## Proteins in membrane-enriched fractions of human fusion-negative embryonal rhabdomyosarcoma cell lines (1 to 303 of 3333)

Embryonal rhabdomyosarcoma is the more common, fusion-negative form of this childhood muscle-lineage cancer, usually driven by mutations such as those activating RAS signalling. Several fusion-negative lines, including RD, were grown in serum-containing medium. Their membranes were enriched by differential centrifugation with high-salt and carbonate washes and analysed by label-free mass spectrometry to look for surface targets.

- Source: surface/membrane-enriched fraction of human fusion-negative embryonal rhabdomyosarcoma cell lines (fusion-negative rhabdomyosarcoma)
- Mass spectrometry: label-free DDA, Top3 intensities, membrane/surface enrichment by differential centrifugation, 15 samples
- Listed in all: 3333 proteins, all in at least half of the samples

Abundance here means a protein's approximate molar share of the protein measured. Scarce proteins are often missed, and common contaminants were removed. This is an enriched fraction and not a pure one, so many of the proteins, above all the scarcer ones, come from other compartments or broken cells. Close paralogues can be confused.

rank	gene	protein id	share (%)	seen in	known location
1	TUBB4B	P68371	7.2	15/15	cytoplasm and cytoskeleton
2	TUBA1B	P68363	6.9	15/15	cytoplasm and cytoskeleton
3	TUBB	P07437	5.3	15/15	cytoplasm and cytoskeleton
4	H4C1	P62805	1.9	15/15	nucleus and chromosome
5	H2AC18/H2AC20	Q6FI13	1.3	15/15	nucleus and chromosome
6	EEF1A1/EEF1A1P5	P68104	1.3	15/15	cytoplasm and nucleus
7	ANXA6	P08133	0.93	15/15	cytoplasm and melanosome
8	ACTG1	P63261	0.86	15/15	cytoplasm and cytoskeleton
9	HNRNPM	P52272	0.86	15/15	nucleus and nucleolus
10	H2BC14/H2BC15/H2BC9/…	Q99879	0.83	15/15	nucleus and chromosome
11	NPM1	P06748	0.81	15/15	nucleus and nucleolus
12	MATR3	P43243	0.76	15/15	nucleus
13	HSP90AB1	P08238	0.74	15/15	cytoplasm and melanosome
14	RPL4	P36578	0.72	15/15	cytoplasm
15	VIM	P08670	0.7	15/15	cytoplasm and cytoskeleton
16	HNRNPU	Q00839	0.64	15/15	nucleus and chromosome
17	NCL	P19338	0.61	15/15	nucleus and nucleolus
18	TUBA1C	Q9BQE3	0.6	15/15	cytoplasm and cytoskeleton
19	ANXA2	P07355	0.55	15/15	secreted and extracellular space
20	CKAP4	Q07065	0.53	15/15	endoplasmic reticulum and cell membrane
21	HNRNPH1	P31943	0.49	15/15	nucleus and nucleoplasm
22	RAB1B	Q9H0U4	0.45	15/15	cytoplasm and membrane
23	HNRNPC	P07910	0.44	15/15	nucleus
24	H3C15	Q71DI3	0.44	15/15	nucleus and chromosome
25	TFRC	P02786	0.44	15/15	cell membrane and melanosome
26	RPL6	Q02878	0.44	15/15	cytoplasm and cytosol
27	RPL3	P39023	0.43	15/15	nucleus and nucleolus
28	RPLP0/RPLP0P6	P05388	0.42	15/15	nucleus and cytoplasm
29	RPL7A	P62424	0.4	15/15	cytoplasm
30	TUBA1A	Q71U36	0.38	15/15	cytoplasm and cytoskeleton
31	HNRNPK	P61978	0.38	15/15	cytoplasm and nucleus
32	CANX	P27824	0.37	15/15	endoplasmic reticulum and mitochondrion
33	RTN4	Q9NQC3	0.35	15/15	endoplasmic reticulum and cell membrane
34	RPN1	P04843	0.35	15/15	endoplasmic reticulum and melanosome
35	RPS8	P62241	0.34	15/15	cytoplasm and membrane
36	RPL21	P46778	0.33	15/15	cytoplasm and cytosol
37	LRRC59	Q96AG4	0.33	15/15	microsome membrane and endoplasmic reticulum
38	RPL7	P18124	0.33	15/15	cytoplasm
39	ANXA5	P08758	0.32	15/15	
40	TUBB4A	P04350	0.31	15/15	cytoplasm and cytoskeleton
41	HSPA8	P11142	0.3	15/15	cytoplasm and melanosome
42	RPL10A	P62906	0.29	15/15	cytoplasm
43	VDAC2	P45880	0.29	15/15	mitochondrion and membrane
44	ATP5F1A	P25705	0.28	15/15	mitochondrion and cell membrane
45	ANXA1	P04083	0.28	14/15	nucleus and cytoplasm
46	RPS27A/UBB/UBC	P62979	0.28	15/15	cytoplasm and nucleus
47	CLTC	Q00610	0.27	15/15	cytoplasmic vesicle membrane and membrane
48	DDOST	P39656	0.27	15/15	endoplasmic reticulum
49	GAPDH	P04406	0.26	15/15	cytoplasm and cytosol
50	SCAMP3	O14828	0.26	15/15	membrane
51	RPS3	P23396	0.25	15/15	cytoplasm and nucleus
52	RPL5	P46777	0.25	15/15	cytoplasm and nucleus
53	ATP5F1B	P06576	0.25	15/15	mitochondrion
54	RPL13	P26373	0.25	15/15	cytoplasm
55	HNRNPA2B1	P22626	0.25	15/15	nucleus and nucleoplasm
56	RPS3A	P61247	0.24	15/15	cytoplasm and nucleus
57	RPN2	P04844	0.24	15/15	endoplasmic reticulum
58	RPL8	P62917	0.23	15/15	cytoplasm
59	RPL12	P30050	0.23	15/15	cytoplasm
60	RPL18	Q07020	0.23	15/15	cytoplasm and cytosol
61	RPL24	P83731	0.23	15/15	cytoplasm
62	RAB7A	P51149	0.23	15/15	cytoplasmic vesicle and phagosome membrane
63	PHB1	P35232	0.22	15/15	mitochondrion and nucleus
64	RPLP2	P05387	0.21	15/15	
65	HNRNPA1	P09651	0.21	15/15	nucleus and cytoplasm
66	TUBB6	Q9BUF5	0.21	15/15	cytoplasm and cytoskeleton
67	RPS6	P62753	0.21	15/15	cytoplasm and nucleus
68	SLC25A6	P12236	0.2	15/15	mitochondrion and membrane
69	SEC22B	O75396	0.2	15/15	endoplasmic reticulum and Golgi
70	ILF2	Q12905	0.2	15/15	nucleus and nucleolus
71	NONO	Q15233	0.2	15/15	nucleus and nucleolus
72	RPSA	P08865	0.2	15/15	cell membrane and cytoplasm
73	SLC3A2	P08195	0.2	15/15	apical cell membrane and cell membrane
74	RALY	Q9UKM9	0.19	15/15	nucleus
75	ATP2A2	P16615	0.19	15/15	endoplasmic reticulum and sarcoplasmic reticulum membrane
76	TUBB2B	Q9BVA1	0.19	15/15	cytoplasm and cytoskeleton
77	HNRNPL	P14866	0.19	15/15	nucleus and nucleoplasm
78	ITGB1	P05556	0.19	15/15	cell membrane and cell projection
79	M6PR	P20645	0.19	15/15	lysosome
80	DHX9	Q08211	0.19	15/15	nucleus and nucleoplasm
81	RPS9	P46781	0.19	15/15	cytoplasm and nucleus
82	RPL11	P62913	0.18	15/15	nucleus and nucleolus
83	SRSF3	P84103	0.18	13/15	nucleus and cytoplasm
84	NES	P48681	0.18	15/15	
85	RAB5C	P51148	0.18	15/15	cell membrane and early endosome membrane
86	RAB6A	P20340	0.17	15/15	Golgi and cytoplasmic vesicle
87	ESYT1	Q9BSJ8	0.17	15/15	endoplasmic reticulum and cell membrane
88	DDX5	P17844	0.17	15/15	nucleus and nucleolus
89	HSP90AA1	P07900	0.17	15/15	nucleus and cytoplasm
90	RPL27A	P46776	0.17	15/15	cytoplasm
91	PHB2	Q99623	0.16	15/15	mitochondrion and cytoplasm
92	RPS5	P46782	0.16	15/15	cytoplasm and nucleus
93	TMED9	Q9BVK6	0.16	15/15	endoplasmic reticulum and Golgi
94	RPS4X	P62701	0.16	15/15	cytoplasm and nucleus
95	RPS2	P15880	0.16	15/15	cytoplasm and nucleus
96	ACTC1/ACTA2/ACTG2	P68032	0.16	15/15	cytoplasm and cytoskeleton
97	HSPB1	P04792	0.15	15/15	cytoplasm and nucleus
98	RAB1A	P62820	0.15	15/15	Golgi and endoplasmic reticulum
99	RPS13	P62277	0.15	15/15	cytoplasm and nucleus
100	YBX1	P67809	0.15	15/15	cytoplasm and nucleus
101	GNAI2	P04899	0.15	15/15	cytoplasm and cytoskeleton
102	PABPC1	P11940	0.15	15/15	cytoplasm and stress granule
103	RAB2A	P61019	0.15	15/15	endoplasmic reticulum and melanosome
104	GLG1	Q92896	0.15	15/15	Golgi and cytoplasm
105	RPL13A	P40429	0.15	15/15	cytoplasm
106	ATP2B1	P20020	0.15	15/15	cell membrane and basolateral cell membrane
107	STOML2	Q9UJZ1	0.14	15/15	cell membrane and mitochondrion
108	CPNE1	Q99829	0.14	15/15	nucleus and cytoplasm
109	SNRNP200	O75643	0.14	13/15	nucleus
110	LMAN1	P49257	0.14	15/15	endoplasmic reticulum and Golgi
111	VDAC3	Q9Y277	0.14	15/15	mitochondrion and membrane
112	RPS19	P39019	0.14	15/15	cytoplasm and nucleus
113	VAMP2	P63027	0.14	15/15	cytoplasmic vesicle and secretory vesicle
114	DES	P17661	0.14	15/15	cytoplasm and myofibril
115	SCAMP2	O15127	0.14	15/15	Golgi and recycling endosome membrane
116	EIF4A3	P38919	0.14	15/15	nucleus and cytoplasm
117	PTBP1	P26599	0.14	15/15	nucleus
118	RPS18	P62269	0.14	15/15	cytoplasm
119	RPL10	P27635	0.13	15/15	cytoplasm
120	HSPA5	P11021	0.13	15/15	endoplasmic reticulum and melanosome
121	SLC38A2	Q96QD8	0.13	15/15	cell membrane
122	ILF3	Q12906	0.13	15/15	nucleus and nucleolus
123	TMEM109	Q9BVC6	0.13	15/15	nucleus and endoplasmic reticulum
124	SURF4	O15260	0.13	15/15	endoplasmic reticulum and Golgi
125	RPS11	P62280	0.13	15/15	cytoplasm and nucleus
126	TMED10	P49755	0.13	15/15	endoplasmic reticulum and Golgi
127	ATP1A1	P05023	0.13	15/15	cell membrane and basolateral cell membrane
128	RAB14	P61106	0.13	15/15	recycling endosome and early endosome membrane
129	GALNT2	Q10471	0.12	15/15	Golgi and secreted
130	APMAP	Q9HDC9	0.12	15/15	membrane
131	RPL28	P46779	0.12	15/15	cytoplasm
132	SLC25A3	Q00325	0.12	15/15	mitochondrion
133	SFPQ	P23246	0.12	15/15	nucleus and cytoplasm
134	MEST	Q5EB52	0.12	15/15	endoplasmic reticulum
135	CYB5R3	P00387	0.12	15/15	endoplasmic reticulum and mitochondrion
136	EIF3A	Q14152	0.12	15/15	cytoplasm
137	SERPINH1	P50454	0.12	15/15	endoplasmic reticulum
138	RPS25	P62851	0.12	15/15	cytoplasm
139	RACK1	P63244	0.12	15/15	cell membrane and cytoplasm
140	ELAVL1	Q15717	0.11	14/15	cytoplasm and nucleus
141	PRPF8	Q6P2Q9	0.11	13/15	nucleus
142	TUBB3	Q13509	0.11	15/15	cytoplasm and cytoskeleton
143	LAMP1	P11279	0.11	15/15	lysosome and endosome membrane
144	LMAN2	Q12907	0.11	15/15	endoplasmic reticulum and Golgi
145	NAP1L1	P55209	0.11	14/15	nucleus and melanosome
146	FLOT2	Q14254	0.11	15/15	cell membrane and membrane
147	SCAMP1	O15126	0.11	15/15	Golgi and recycling endosome membrane
148	FUS	P35637	0.11	12/15	nucleus
149	SLC25A5	P05141	0.11	15/15	mitochondrion and membrane
150	RPL27	P61353	0.11	15/15	cytoplasm and cytosol
151	ATP5PB	P24539	0.11	15/15	mitochondrion
152	IGF2BP1	Q9NZI8	0.11	15/15	nucleus and cytoplasm
153	PLIN3	O60664	0.11	15/15	lipid droplet and endosome membrane
154	FLOT1	O75955	0.1	15/15	cell membrane and endosome
155	RPS20	P60866	0.1	15/15	cytoplasm
156	TMED4	Q7Z7H5	0.1	15/15	endoplasmic reticulum
157	GNB1	P62873	0.1	15/15	
158	LGALS1	P09382	0.1	15/15	secreted and extracellular space
159	HMOX2	P30519	0.1	15/15	microsome membrane and endoplasmic reticulum
160	RPL18A	Q02543	0.1	15/15	cytoplasm
161	CSNK2A1/CSNK2A3	P68400	0.1	12/15	nucleus
162	VDAC1	P21796	0.1	15/15	mitochondrion and cell membrane
163	LAMTOR1	Q6IAA8	0.1	15/15	lysosome and late endosome membrane
164	EEF1G	P26641	0.1	15/15	
165	FAM3C	Q92520	0.099	15/15	secreted and cytoplasmic vesicle
166	PPIB	P23284	0.097	15/15	virion and endoplasmic reticulum
167	RPL23	P62829	0.097	15/15	cytoplasm
168	NCAM1	P13591	0.097	15/15	cell membrane and secreted
169	SF3B1	O75533	0.097	13/15	nucleus
170	NSDHL	Q15738	0.095	15/15	endoplasmic reticulum and lipid droplet
171	RPL26	P61254	0.094	15/15	cytoplasm
172	ACSL3	O95573	0.094	15/15	mitochondrion and peroxisome
173	RPL19	P84098	0.094	15/15	cytoplasm
174	DNAJA1	P31689	0.093	15/15	membrane and cytoplasm
175	RPL36	Q9Y3U8	0.093	15/15	cytoplasm and cytosol
176	CLINT1	Q14677	0.093	15/15	cytoplasm and perinuclear region
177	SSR3	Q9UNL2	0.091	15/15	endoplasmic reticulum
178	HNRNPA3	P51991	0.091	12/15	nucleus
179	RPS17	P08708	0.09	15/15	cytoplasm and nucleus
180	RPS14	P62263	0.09	15/15	cytoplasm and nucleus
181	SRSF7	Q16629	0.09	12/15	nucleus and cytoplasm
182	DDX17	Q92841	0.09	13/15	nucleus and nucleolus
183	RPS7	P62081	0.088	15/15	cytoplasm and cytoskeleton
184	RBMX	P38159	0.087	15/15	nucleus
185	GOLT1B	Q9Y3E0	0.087	15/15	Golgi
186	SNRPA	P09012	0.086	12/15	nucleus
187	SF3B2	Q13435	0.086	12/15	nucleus
188	CCAR2	Q8N163	0.086	15/15	nucleus and cytoplasm
189	RPS16	P62249	0.085	15/15	cytoplasm and nucleus
190	ALYREF	Q86V81	0.085	14/15	nucleus and cytoplasm
191	PPIA	P62937	0.084	15/15	cytoplasm and secreted
192	DDX39B	Q13838	0.084	15/15	nucleus and cytoplasm
193	RPS10	P46783	0.082	15/15	cytoplasm and nucleus
194	TM9SF4	Q92544	0.082	15/15	membrane and Golgi
195	RPS24	P62847	0.082	15/15	cytoplasm and nucleus
196	EIF4A1	P60842	0.082	15/15	cytoplasm and perinuclear region
197	CCT2	P78371	0.082	15/15	cytoplasm
198	EDC4	Q6P2E9	0.08	15/15	cytoplasm and p-body
199	PCBP1	Q15365	0.08	15/15	nucleus and cytoplasm
200	TMEM165	Q9HC07	0.08	15/15	Golgi
201	RAB11B/RAB11A	Q15907	0.08	15/15	recycling endosome membrane and cytoplasmic vesicle
202	ATP1B3	P54709	0.08	15/15	apical cell membrane and basolateral cell membrane
203	SCARB2	Q14108	0.08	15/15	lysosome
204	EIF3D	O15371	0.079	12/15	cytoplasm
205	HNRNPD	Q14103	0.079	15/15	nucleus and cytoplasm
206	HSPD1	P10809	0.079	15/15	mitochondrion
207	TMEM43	Q9BTV4	0.078	15/15	endoplasmic reticulum and nucleus
208	PCBP2	Q15366	0.078	15/15	nucleus and cytoplasm
209	RPL14	P50914	0.078	15/15	cytoplasm
210	RPLP1	P05386	0.076	15/15	
211	STX7	O15400	0.076	15/15	early endosome membrane
212	BSG	P35613	0.076	15/15	melanosome and cell membrane
213	SLC1A5	Q15758	0.075	15/15	cell membrane and melanosome
214	PUF60	Q9UHX1	0.075	15/15	nucleus
215	TRIM28	Q13263	0.075	15/15	nucleus
216	RPL9	P32969	0.074	15/15	cytoplasm
217	IGF2BP3	O00425	0.074	15/15	nucleus and cytoplasm
218	RAP1B/RAP1BL	P61224	0.074	15/15	cell membrane and cytoplasm
219	SLC25A13	Q9UJS0	0.073	15/15	mitochondrion
220	RPL30	P62888	0.073	15/15	cytoplasm
221	BASP1	P80723	0.073	14/15	cell membrane and cell projection
222	EIF3E	P60228	0.072	14/15	cytoplasm and nucleus
223	RPL35	P42766	0.072	15/15	cytoplasm
224	EFTUD2	Q15029	0.072	14/15	nucleus
225	HNRNPR	O43390	0.072	14/15	nucleus and microsome
226	SRPRB	Q9Y5M8	0.071	15/15	endoplasmic reticulum
227	SND1	Q7KZF4	0.071	15/15	cytoplasm and nucleus
228	GNB2	P62879	0.071	15/15	cytoplasm and perinuclear region
229	PARP1	P09874	0.07	15/15	chromosome and nucleus
230	ARHGEF2	Q92974	0.069	15/15	cytoplasm and cytoskeleton
231	MAGED2	Q9UNF1	0.069	15/15	
232	HM13	Q8TCT9	0.069	15/15	endoplasmic reticulum and membrane
233	VAPB	O95292	0.069	15/15	endoplasmic reticulum
234	HNRNPH3	P31942	0.069	15/15	nucleus
235	CD63	P08962	0.068	15/15	cell membrane and lysosome
236	SSR4	P51571	0.068	15/15	endoplasmic reticulum
237	TM9SF3	Q9HD45	0.067	15/15	membrane
238	NCSTN	Q92542	0.067	15/15	membrane and cytoplasmic vesicle membrane
239	CD81	P60033	0.066	15/15	cell membrane and basolateral cell membrane
240	RAC1	P63000	0.066	15/15	cell membrane and melanosome
241	ACTB	P60709	0.066	15/15	cytoplasm and cytoskeleton
242	XRCC5	P13010	0.066	15/15	nucleus and nucleolus
243	RER1	O15258	0.065	15/15	Golgi
244	ERH	P84090	0.065	15/15	nucleus
245	ERLIN1	O75477	0.065	15/15	endoplasmic reticulum
246	PYGB	P11216	0.064	15/15	
247	DAD1	P61803	0.064	15/15	endoplasmic reticulum
248	DDX6	P26196	0.064	15/15	cytoplasm and p-body
249	IMMT	Q16891	0.063	15/15	mitochondrion
250	RRBP1	Q9P2E9	0.063	15/15	endoplasmic reticulum
251	TOMM22	Q9NS69	0.063	15/15	mitochondrion
252	CCT3	P49368	0.062	15/15	cytoplasm
253	VAMP3	Q15836	0.062	15/15	early endosome membrane and recycling endosome membrane
254	TPD52L2	O43399	0.062	15/15	
255	H2BC21/H2BC3/H2BC17	Q16778	0.061	15/15	nucleus and chromosome
256	CAV1	Q03135	0.061	12/15	Golgi and cell membrane
257	POR	P16435	0.06	15/15	endoplasmic reticulum
258	VAT1	Q99536	0.059	15/15	cytoplasm and mitochondrion
259	PRAF2	O60831	0.059	15/15	endosome membrane
260	ARL8B	Q9NVJ2	0.059	15/15	late endosome membrane and lysosome
261	PGRMC1	O00264	0.059	15/15	microsome membrane and smooth endoplasmic reticulum membrane
262	TUBA4A	P68366	0.059	14/15	cytoplasm and cytoskeleton
263	ERLIN2	O94905	0.058	15/15	endoplasmic reticulum
264	NNT	Q13423	0.058	15/15	mitochondrion
265	SAR1A	Q9NR31	0.058	15/15	endoplasmic reticulum and Golgi
266	TARDBP	Q13148	0.058	15/15	nucleus and cytoplasm
267	ATP5PD	O75947	0.058	15/15	mitochondrion
268	GYS1	P13807	0.057	15/15	
269	CPD	O75976	0.057	15/15	cell membrane
270	MRC2	Q9UBG0	0.056	14/15	membrane
271	U2AF2	P26368	0.056	14/15	nucleus
272	KPNA2	P52292	0.056	15/15	cytoplasm and nucleus
273	PDCD6	O75340	0.056	15/15	endoplasmic reticulum and cytoplasmic vesicle
274	PPM1G	O15355	0.055	12/15	cytoplasm and membrane
275	MYH9	P35579	0.055	15/15	cytoplasm and cytoskeleton
276	EIF3C/EIF3CL	Q99613	0.055	15/15	cytoplasm
277	EIF4G1	Q04637	0.055	15/15	cytoplasm and nucleus
278	SRRT	Q9BXP5	0.054	13/15	nucleus and nucleoplasm
279	RPL17	P18621	0.054	15/15	cytoplasm
280	EIF3L	Q9Y262	0.054	13/15	cytoplasm
281	PLXNB2	O15031	0.053	15/15	cell membrane
282	SYNCRIP	O60506	0.053	15/15	cytoplasm and microsome
283	BCAP31	P51572	0.053	15/15	endoplasmic reticulum
284	HSP90B1	P14625	0.053	15/15	endoplasmic reticulum and sarcoplasmic reticulum lumen
285	SRSF2	Q01130	0.053	12/15	nucleus and nucleoplasm
286	LMNA	P02545	0.053	14/15	nucleus and nucleoplasm
287	HMGB1	P09429	0.053	14/15	nucleus and chromosome
288	PRPF19	Q9UMS4	0.053	14/15	nucleus and nucleoplasm
289	HADHB	P55084	0.053	15/15	mitochondrion and endoplasmic reticulum
290	YBX3	P16989	0.053	12/15	cytoplasm and nucleus
291	SF3A3	Q12874	0.053	12/15	nucleus
292	GANAB	Q14697	0.052	15/15	endoplasmic reticulum and Golgi
293	XRCC6	P12956	0.052	15/15	nucleus and chromosome
294	MTDH	Q86UE4	0.052	15/15	endoplasmic reticulum and nucleus
295	CTNNA1	P35221	0.052	15/15	cytoplasm and cytoskeleton
296	TTYH3	Q9C0H2	0.052	15/15	cell membrane
297	RTCB	Q9Y3I0	0.051	15/15	nucleus and cytoplasm
298	CCT7	Q99832	0.051	15/15	cytoplasm
299	RPS15A	P62244	0.051	15/15	cytoplasm and nucleus
300	RBM39	Q14498	0.05	12/15	nucleus
301	DDX3X	O00571	0.05	15/15	cell membrane and nucleus
302	TM9SF2	Q99805	0.05	15/15	endosome membrane and Golgi
303	GOLIM4	O00461	0.05	15/15	Golgi and endosome membrane

Histones, hnRNPs, nucleolin, nucleophosmin, matrin-3 and ribosomal proteins are among the most abundant entries. The preparation therefore contains a lot of nuclear and ribosomal material alongside membranes. Surface proteins such as the transferrin receptor appear together with endoplasmic reticulum and mitochondrial membrane proteins like calnexin, VDAC2 and ATP synthase. The 15 replicates are three repeat preparations from each of five cell lines, not 15 independent tumours.